Title: N-alpha-acetyltransferase daf-31 (daf-31) in Caenorhabditis elegans

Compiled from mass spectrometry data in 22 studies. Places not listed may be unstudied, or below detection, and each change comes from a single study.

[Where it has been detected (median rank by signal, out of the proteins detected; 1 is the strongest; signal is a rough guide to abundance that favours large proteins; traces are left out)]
  whole animal — #1000 of 5000 (3 studies, 790 to 1400)
  L4 larva — #1200 of 6000 (1 study)
  young adult — #1200 of 5200 (2 studies, 460 to 2000)
  whole body — #1400 of 5100 (7 studies, 650 to 2200)
  whole organism — #1500 of 4800 (4 studies, 920 to 1900)
  gonad — #1200 of 2500 (1 study)
  adult worm — #1200 of 2100 (1 study)
  intestine — #1400 of 2100 (1 study)
  larva — #1900 of 3300 (1 study)
  gravid adult — #2000 of 3400 (1 study)

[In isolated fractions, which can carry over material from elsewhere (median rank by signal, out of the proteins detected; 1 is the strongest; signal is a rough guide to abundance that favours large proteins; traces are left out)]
  whole animal, insoluble fraction — #1200 of 3900 (1 study)
  L4 larva, mitochondria — #1500 of 5900 (1 study)

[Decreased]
  adult day 5 vs adult day 1 [single whole adult Caenorhabditis elegans worms]: 2-fold (n=11)
  day 6 vs day 0, wild type [insoluble protein aggregates from Caenorhabditis elegans]: 1.7-fold (n=3)
  added Hsp17 vs no added chaperone [soluble fraction of lysate from non-synchronized hsp-17 deletion Caenorhabditis elegans heated at 37 °C]: 1.7-fold (n=4)
  added Sip1 vs no added chaperone [soluble fraction of lysate from non-synchronized hsp-17 deletion Caenorhabditis elegans heated at 37 °C]: 1.8-fold (n=4)
  adult day 12 vs adult day 2, both control RNAi [whole adult Caenorhabditis elegans worms fed E. coli HT115]: 1.6-fold (n=5)

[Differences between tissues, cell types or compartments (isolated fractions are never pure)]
  gonad vs intestine, tissue pooled from five worms [Caenorhabditis elegans]: 2.2-fold higher (n=4)
  gonad vs intestine [Caenorhabditis elegans]: 4-fold higher (n=3)